## LOC100819858 – Mitochondrial import receptor subunit TOM20 in Glycine max

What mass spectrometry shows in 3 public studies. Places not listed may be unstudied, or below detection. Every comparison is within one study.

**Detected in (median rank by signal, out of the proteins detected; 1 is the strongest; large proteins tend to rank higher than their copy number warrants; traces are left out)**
- root | no. 1000 of 5500 (1 study)
- radicle | no. 1100 of 3100 (1 study)
- leaf | no. 3000 of 7200 (1 study)